leucine-rich pentatricopeptide repeat containing (LRPPRC), Equus caballus

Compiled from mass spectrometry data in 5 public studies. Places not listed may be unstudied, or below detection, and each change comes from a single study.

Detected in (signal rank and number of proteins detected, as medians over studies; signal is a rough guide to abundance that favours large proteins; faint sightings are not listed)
yolk sac fluid [no. 80 of 660 (1 study)]
right ventricle [no. 350 of 4600 (1 study)]
left atrium [no. 440 of 3100 (3 studies, 380 to 710)]
left ventricle [no. 550 of 3600 (2 studies, 340 to 760)]
myofibroblasts [no. 520 of 3200 (1 study)]
right atrium [no. 660 of 3900 (2 studies, 330 to 990)]